**Proteins captured by an anti-gamma-sarcoglycan antibody from gamma-sarcoglycan-null mouse gastrocnemius membranes (RIPA extract)**

Gamma-sarcoglycan is one of the four transmembrane subunits of the sarcoglycan complex, which is part of the dystrophin-associated network linking the muscle cytoskeleton to the basal lamina. Its loss causes limb-girdle muscular dystrophy 2C/R5, and mice lacking it show a marked reduction of the whole sarcoglycan complex at the sarcolemma. Here, membrane fractions from gastrocnemius muscle of gamma-sarcoglycan-null mice were extracted with an SDS-containing RIPA buffer and immunoprecipitated with an affinity-purified rabbit anti-gamma-sarcoglycan antibody or with non-specific rabbit IgG. Because the antibody's target is missing, this comparison shows what the antibody captures independently of gamma-sarcoglycan.

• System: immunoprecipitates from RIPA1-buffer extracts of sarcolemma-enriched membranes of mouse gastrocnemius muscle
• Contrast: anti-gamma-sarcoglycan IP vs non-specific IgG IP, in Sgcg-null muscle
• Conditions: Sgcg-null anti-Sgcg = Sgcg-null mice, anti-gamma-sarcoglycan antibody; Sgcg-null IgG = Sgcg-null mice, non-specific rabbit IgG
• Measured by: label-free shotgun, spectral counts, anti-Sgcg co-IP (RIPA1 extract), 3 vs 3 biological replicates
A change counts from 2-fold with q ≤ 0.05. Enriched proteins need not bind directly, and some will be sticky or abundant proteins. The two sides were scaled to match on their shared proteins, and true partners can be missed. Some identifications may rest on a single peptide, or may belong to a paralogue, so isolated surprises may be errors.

Of 1818 proteins compared, 8 were enriched.

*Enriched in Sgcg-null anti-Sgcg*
• Sptan1 – Spectrin alpha chain, non-erythrocytic 1 [P16546] [180x, 3/3 agree]
• Sptb – Spectrin beta chain, erythrocytic [P15508] [120x, 3/3 agree]
• Sptbn1 – Spectrin beta chain, non-erythrocytic 1 [Q62261] [110x, 3/3 agree]
• Hnrnpc – Heterogeneous nuclear ribonucleoproteins C1/C2 [Q9Z204] [20x, 3/3 agree]

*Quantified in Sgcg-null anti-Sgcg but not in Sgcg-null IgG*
• Dctn1 – Dynactin subunit 1 [O08788] [3/3 replicates]
• Ppp1r12b – Protein phosphatase 1 regulatory subunit 12B [Q8BG95] [3/3 replicates]
• Eps15l1 – Epidermal growth factor receptor substrate 15-like 1 [Q60902] [3/3 replicates]
• Ppp1cb – Serine/threonine-protein phosphatase PP1-beta catalytic subunit [P62141] [3/3 replicates]

The most strongly enriched proteins are membrane-skeleton spectrins (alpha-II, beta-I and beta-II). The enriched proteins also include the protein phosphatase 1 beta catalytic subunit and its muscle regulatory subunit MYPT2 (Ppp1r12b). Since this muscle has no gamma-sarcoglycan, their enrichment cannot reflect association with it. It points instead to cross-reactivity or sarcoglycan-independent binding by this antibody preparation.